## Protein changes from late diplotene spermatocytes to round spermatids in mouse testis (1 to 200 of 1600)

After late diplotene, spermatocytes complete two meiotic divisions to form haploid round spermatids. These then start building the acrosome and flagellum. Late diplotene spermatocytes and round spermatids were isolated from mouse testis and compared by label-free mass spectrometry.

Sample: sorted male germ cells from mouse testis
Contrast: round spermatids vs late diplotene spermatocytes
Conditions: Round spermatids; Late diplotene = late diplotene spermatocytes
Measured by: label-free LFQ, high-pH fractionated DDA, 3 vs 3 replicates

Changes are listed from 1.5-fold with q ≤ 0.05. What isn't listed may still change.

Of 6693 proteins compared, 1027 were higher and 573 lower in “Round spermatids” than in “Late diplotene”.

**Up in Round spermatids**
Cimip4 (Ciliary microtubule inner protein 4): 2000-fold, 3/3 agree; Irgc (Interferon-inducible GTPase 5): 1200-fold, 3/3 agree; Acrv1 (Acrosomal protein SP-10): 1000-fold, 3/3 agree; Sh3d21 (SH3 domain-containing protein 21): 540-fold, 3/3 agree; Arap2 (Arf-GAP with Rho-GAP domain, ANK repeat and PH domain-containing protein 2): 310-fold, 3/3 agree; Ropn1 (Ropporin-1): 310-fold, 3/3 agree; Nebl (Nebulette): 190-fold, 3/3 agree; Akap3 (A-kinase anchor protein 3): 140-fold, 3/3 agree; Tsks (Testis-specific serine kinase substrate): 140-fold, 3/3 agree; H3c2/H3c1 (Histone H3.2): 130-fold, 3/3 agree; Spaca1 (Sperm acrosome membrane-associated protein 1): 110-fold, 3/3 agree.
Mtnap1 (Mitochondrial nucleoid-associated protein 1): 100-fold, 3/3 agree; Cat (Catalase): 86-fold, 3/3 agree; Tekt5 (Tektin-5): 79-fold, 3/3 agree; Glul (Glutamine synthetase): 75-fold, 3/3 agree; Ak1 (Adenylate kinase isoenzyme 1): 68-fold, 3/3 agree; Nherf1 (Na(+)/H(+) exchange regulatory cofactor NHE-RF1): 62-fold, 3/3 agree; Pfn3 (Profilin-3): 61-fold, 3/3 agree; Dpysl3 (Dihydropyrimidinase-related protein 3): 61-fold, 3/3 agree; Enah (Protein enabled homolog): 58-fold, 3/3 agree; Phldb1 (Pleckstrin homology-like domain family B member 1): 58-fold, 2/2 agree; Tsga8 (Testis-specific gene A8 protein): 56-fold, 3/3 agree.
Calr3 (Calreticulin-3): 55-fold, 3/3 agree; Lrriq4 (Leucine-rich repeat and IQ domain-containing protein 4): 55-fold, 3/3 agree; Prss37 (Probable inactive serine protease 37): 53-fold, 3/3 agree; H2al1a (Histone H2A-like 1): 51-fold, 3/3 agree; Hk2 (Hexokinase-2): 45-fold, 3/3 agree; Spaca9 (Sperm acrosome-associated protein 9): 38-fold, 3/3 agree; Trim36 (E3 ubiquitin-protein ligase Trim36): 34-fold, 3/3 agree; H1-9 (Histone H1.9): 33-fold, 3/3 agree; H2ab1 (Histone H2A-Bbd type 1): 32-fold, 3/3 agree; Klhl10 (Kelch-like protein 10): 31-fold, 3/3 agree; Riox2 (Ribosomal oxygenase 2): 30-fold, 3/3 agree.
Fndc11 (Fibronectin type III domain-containing protein 11): 30-fold, 3/3 agree; Ment (Protein MENT): 30-fold, 3/3 agree; Tmem191 (Transmembrane protein 191): 30-fold, 3/3 agree; Prss46 (Serine protease 46): 29-fold, 3/3 agree; Spesp1 (Sperm equatorial segment protein 1): 26-fold, 3/3 agree; Akap4 (A-kinase anchor protein 4): 24-fold, 3/3 agree; Erich6 (Glutamate-rich protein 6): 24-fold, 3/3 agree; Saxo4 (Stabilizer of axonemal microtubules 4): 23-fold, 3/3 agree; Tnp2 (Nuclear transition protein 2): 23-fold, 3/3 agree; Spatc1l (Speriolin-like protein): 23-fold, 3/3 agree; Asb9 (Ankyrin repeat and SOCS box protein 9): 22-fold, 3/3 agree.
Tuba8 (Tubulin alpha-8 chain): 21-fold, 3/3 agree; Usp3 (Ubiquitin carboxyl-terminal hydrolase 3): 21-fold, 3/3 agree; Spata20 (Spermatogenesis-associated protein 20): 20-fold, 3/3 agree; Oxct2a/Oxct2b (Succinyl-CoA:3-ketoacid coenzyme A transferase 2A, mitochondrial): 20-fold, 3/3 agree; Tor1aip2 (Torsin-1A-interacting protein 2): 20-fold, 3/3 agree; Tasor2 (Protein TASOR 2): 19-fold, 3/3 agree; Ndufa4 (Cytochrome c oxidase subunit NDUFA4): 19-fold, 3/3 agree; Ppp6r2 (Serine/threonine-protein phosphatase 6 regulatory subunit 2): 19-fold, 3/3 agree; Rbbp7 (Histone-binding protein RBBP7): 17-fold, 3/3 agree; Wdfy3 (WD repeat and FYVE domain-containing protein 3): 17-fold, 2/2 agree; Ass1 (Argininosuccinate synthase): 15-fold, 3/3 agree.
Usp26 (Ubiquitin carboxyl-terminal hydrolase 26): 15-fold, 3/3 agree; Ttll9 (Probable tubulin polyglutamylase TTLL9): 15-fold, 3/3 agree; Cst13 (Cystatin-13): 14-fold, 3/3 agree; Pknox1 (Homeobox protein PKNOX1): 14-fold, 3/3 agree; Pdlim5 (PDZ and LIM domain protein 5): 13-fold, 3/3 agree; Emd (Emerin): 12-fold, 3/3 agree; Camk4 (Calcium/calmodulin-dependent protein kinase type IV): 12-fold, 3/3 agree; Tsr1 (Pre-rRNA-processing protein TSR1 homolog): 12-fold, 3/3 agree; Hspa1l (Heat shock 70 kDa protein 1-like): 12-fold, 3/3 agree; Zpbp (Zona pellucida-binding protein 1): 11-fold, 3/3 agree; Ppp2r2d (Serine/threonine-protein phosphatase 2A 55 kDa regulatory subunit B delta isoform): 11-fold, 3/3 agree.
Zcwpw1 (Zinc finger CW-type PWWP domain protein 1): 11-fold, 3/3 agree.

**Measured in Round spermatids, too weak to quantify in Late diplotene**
Spaca3 (Sperm acrosome membrane-associated protein 3): 3/3 replicates; Actl7a (Actin-like protein 7A): 3/3 replicates; Hipk4 (Homeodomain-interacting protein kinase 4): 3/3 replicates; Spag4 (Sperm-associated antigen 4 protein): 3/3 replicates; H1-7 (Testis-specific H1 histone): 3/3 replicates; Tulp2 (Tubby-related protein 2): 3/3 replicates; Tubb5 (Tubulin beta-5 chain): 3/3 replicates; Actrt2 (Actin-related protein T2): 3/3 replicates; Lyzl6 (Lysozyme-like protein 6): 3/3 replicates; Gatad1 (GATA zinc finger domain-containing protein 1): 3/3 replicates; Izumo1 (Izumo sperm-egg fusion protein 1): 3/3 replicates; Mex3d (RNA-binding protein MEX3D): 3/3 replicates; Tmem190 (Transmembrane protein 190): 3/3 replicates; Lpp (Lipoma-preferred partner homolog): 3/3 replicates; Kif17 (Kinesin-like protein KIF17): 3/3 replicates; Eqtn (Equatorin): 3/3 replicates; Sun3 (SUN domain-containing protein 3): 3/3 replicates; Allc (Probable inactive allantoicase): 3/3 replicates; Banf2 (Barrier-to-autointegration factor-like protein): 3/3 replicates; Gtsf1l (Gametocyte-specific factor 1-like): 3/3 replicates; Grcc10 (Protein C10): 3/3 replicates; Fam187b (Protein FAM187B): 3/3 replicates; Fam24a (Protein FAM24A): 3/3 replicates; Hmgb4 (High mobility group protein B4): 3/3 replicates; Bbx (HMG box transcription factor BBX): 3/3 replicates; Spaca5 (Sperm acrosome-associated protein 5): 3/3 replicates; Spata31f1d/Spata31f1c/Spata31f1b (Spermatogenesis-associated protein 31F1D): 3/3 replicates; Ace3 (Angiotensin-converting enzyme-like protein Ace3): 3/3 replicates.
Dusp13b (Dual specificity protein phosphatase 13B): 3/3 replicates; Lyzl4 (Lysozyme-like protein 4): 3/3 replicates; Garin3 (Golgi-associated RAB2B interactor protein 3): 3/3 replicates; Plbd1 (Phospholipase B-like 1): 3/3 replicates; Ccdc91 (Coiled-coil domain-containing protein 91): 3/3 replicates; Phf6 (PHD finger protein 6): 3/3 replicates; Q8BPC6 (Probable isocitrate dehydrogenase [NAD] gamma 2, mitochondrial): 3/3 replicates; Sort1 (Sortilin): 3/3 replicates; Wbp2nl (Postacrosomal sheath WW domain-binding protein): 3/3 replicates; Spam1 (Hyaluronidase PH-20): 3/3 replicates; Prm3 (Protamine-3): 3/3 replicates; Sppl2c (Signal peptide peptidase-like 2C): 3/3 replicates; Cnbd2 (Cyclic nucleotide-binding domain-containing protein 2): 3/3 replicates; Actrt3 (Actin-related protein T3): 3/3 replicates; Spata46 (Spermatogenesis-associated protein 46): 3/3 replicates; Lmbrd1 (Lysosomal cobalamin transport escort protein LMBD1): 3/3 replicates; Cdyl (Chromodomain Y-like protein): 3/3 replicates; Retreg3 (Reticulophagy regulator 3): 3/3 replicates; Tmco5b (Transmembrane and coiled-coil domain-containing protein 5B): 3/3 replicates; Ribc1 (RIB43A-like with coiled-coils protein 1): 3/3 replicates; Cavin1 (Caveolae-associated protein 1): 3/3 replicates; Cimap1a (Ciliary microtubule associated protein 1A): 3/3 replicates; Tmem248 (Transmembrane protein 248): 3/3 replicates; Deup1 (Deuterosome assembly protein 1): 3/3 replicates; Creb3l4 (Cyclic AMP-responsive element-binding protein 3-like protein 4): 3/3 replicates; Pdzk1ip1 (PDZK1-interacting protein 1): 3/3 replicates; Rfk (Riboflavin kinase): 3/3 replicates; Cypt1 (Cysteine-rich perinuclear theca protein 1): 3/3 replicates.
Zdhhc19 (Palmitoyltransferase ZDHHC19): 3/3 replicates; Spata19 (Spermatogenesis-associated protein 19, mitochondrial): 3/3 replicates; S100a10 (Protein S100-A10): 3/3 replicates; Actl9 (Actin-like protein 9): 3/3 replicates; Samd4a (Protein Smaug homolog 1): 3/3 replicates; Tmod2 (Tropomodulin-2): 3/3 replicates; Rab9a (Ras-related protein Rab-9A): 3/3 replicates; Spata31f3 (Protein SPATA31F3): 3/3 replicates; Hyal5 (Hyaluronidase-5): 3/3 replicates; Mapkapk5 (MAP kinase-activated protein kinase 5): 3/3 replicates; Ssty1 (Y-linked testis-specific protein 1): 3/3 replicates.

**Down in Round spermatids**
Esrp1 (Epithelial splicing regulatory protein 1): 270-fold, 2/2 agree; Esyt1 (Extended synaptotagmin-1): 21-fold, 3/3 agree; Ccna1 (Cyclin-A1): 18-fold, 3/3 agree; Mt1 (Metallothionein-1): 17-fold, 3/3 agree; Trim71 (E3 ubiquitin-protein ligase TRIM71): 15-fold, 2/2 agree; Mrpl55 (Large ribosomal subunit protein mL55): 12-fold, 3/3 agree; Rrp8 (Ribosomal RNA-processing protein 8): 11-fold, 3/3 agree; Aurkb (Aurora kinase B): 10-fold, 3/3 agree.
Itpr1 (Inositol 1,4,5-trisphosphate-gated calcium channel ITPR1): 10-fold, 2/2 agree; Kif19 (Kinesin-like protein KIF19): 9.5-fold, 3/3 agree; Anxa3 (Annexin A3): 9.2-fold, 3/3 agree; Pou5f2 (POU domain, class 5, transcription factor 2): 8.4-fold, 3/3 agree; Stil (SCL-interrupting locus protein homolog): 8.1-fold, 3/3 agree; Fbh1 (F-box DNA helicase 1): 7.8-fold, 3/3 agree; Prdm9 (Histone-lysine N-methyltransferase PRDM9): 7.3-fold, 3/3 agree; Map4k2 (Mitogen-activated protein kinase kinase kinase kinase 2): 6.1-fold, 2/2 agree.
Troap (Tastin): 5.8-fold, 3/3 agree; Ofd1 (Centriole and centriolar satellite protein OFD1): 5.7-fold, 3/3 agree; Gtf2ird1 (General transcription factor II-I repeat domain-containing protein 1): 5.4-fold, 3/3 agree; Zbtb18 (Zinc finger and BTB domain-containing protein 18): 5.4-fold, 3/3 agree; Rcn3 (Reticulocalbin-3): 5.2-fold, 2/2 agree; Nek2 (Serine/threonine-protein kinase Nek2): 5.1-fold, 3/3 agree; Cnn3 (Calponin-3): 5-fold, 3/3 agree; Polrmt (DNA-directed RNA polymerase, mitochondrial): 4.9-fold, 2/2 agree.
Nab2 (NGFI-A-binding protein 2): 4.7-fold, 3/3 agree; Mtres1 (Mitochondrial transcription rescue factor 1): 4.6-fold, 3/3 agree; Plk1 (Serine/threonine-protein kinase PLK1): 4.6-fold, 3/3 agree; Iqca1l (IQ and AAA domain-containing protein 1-like): 4.4-fold, 3/3 agree; C1galt1 (Glycoprotein-N-acetylgalactosamine 3-beta-galactosyltransferase 1): 4.4-fold, 3/3 agree; Gucy1a1 (Guanylate cyclase soluble subunit alpha-1): 4.3-fold, 3/3 agree; Stard4 (StAR-related lipid transfer protein 4): 4.3-fold, 3/3 agree; Sipa1l3 (Signal-induced proliferation-associated 1-like protein 3): 4.3-fold, 3/3 agree.
Higd2a (HIG1 domain family member 2A): 4.2-fold, 3/3 agree; Rbm38 (RNA-binding protein 38): 4.2-fold, 2/2 agree; Gpsm2 (G-protein-signaling modulator 2): 4.1-fold, 3/3 agree; Sgo2a (Shugoshin 2A): 4.1-fold, 3/3 agree; Kyat3 (Kynurenine--oxoglutarate transaminase 3): 4-fold, 2/2 agree; Eps8 (Epidermal growth factor receptor kinase substrate 8): 3.9-fold, 3/3 agree; Q9D9C7 (Uncharacterized protein C3orf62 homolog): 3.8-fold, 3/3 agree; Nudt14 (Uridine diphosphate glucose pyrophosphatase NUDT14): 3.8-fold, 3/3 agree.
Spg21 (Maspardin): 3.7-fold, 3/3 agree; Epm2aip1 (EPM2A-interacting protein 1): 3.6-fold, 3/3 agree; Ccnb1 (G2/mitotic-specific cyclin-B1): 3.6-fold, 3/3 agree; Tpx2 (Targeting protein for Xklp2): 3.6-fold, 3/3 agree; Mapk15 (Mitogen-activated protein kinase 15): 3.6-fold, 3/3 agree; Fam83d (Protein FAM83D): 3.5-fold, 3/3 agree; Cdca2 (Cell division cycle-associated protein 2): 3.5-fold, 3/3 agree; Ube2w (Ubiquitin-conjugating enzyme E2 W): 3.4-fold, 3/3 agree.
Cdc20 (Cell division cycle protein 20 homolog): 3.4-fold, 3/3 agree; Gmnn (Geminin): 3.4-fold, 3/3 agree; Topors (E3 ubiquitin-protein ligase Topors): 3.4-fold, 3/3 agree; Mt2 (Metallothionein-2): 3.3-fold, 3/3 agree; Padi3 (Protein-arginine deiminase type-3): 3.3-fold, 3/3 agree; Slc25a21 (Mitochondrial 2-oxodicarboxylate carrier): 3.3-fold, 3/3 agree; Pbxip1 (Pre-B-cell leukemia transcription factor-interacting protein 1): 3.3-fold, 3/3 agree; Espl1 (Separin): 3.2-fold, 3/3 agree.
Cdc42ep3 (Cdc42 effector protein 3): 3.2-fold, 3/3 agree; Ndc80 (Kinetochore protein NDC80 homolog): 3.2-fold, 3/3 agree; Mpc1 (Mitochondrial pyruvate carrier 1): 3.2-fold, 3/3 agree; Mterf3 (Transcription termination factor 3, mitochondrial): 3.2-fold, 3/3 agree; Nusap1 (Nucleolar and spindle-associated protein 1): 3.1-fold, 3/3 agree; Cox6a1 (Cytochrome c oxidase subunit 6A1, mitochondrial): 3.1-fold, 3/3 agree; Hyls1 (Centriolar and ciliogenesis-associated protein HYLS1): 3.1-fold, 3/3 agree; Incenp (Inner centromere protein): 3.1-fold, 3/3 agree.
Polg2 (DNA polymerase subunit gamma-2): 3.1-fold, 3/3 agree; Hps5 (BLOC-2 complex member HPS5): 3.1-fold, 2/2 agree.

Acrosomal and sperm-surface proteins rise strongly in round spermatids or are detected only there, including SP-10 (ACRV1), SPACA1, SPACA3, IZUMO1 and ACTL7A. The testis-specific kinase TSSK1B and a spermatid linker histone (H1-7) follow the same pattern. Cell-division regulators of the meiotic divisions fall, among them Aurora B, PLK1, NEK2, cyclin A1 and the kinetochore protein SPC24.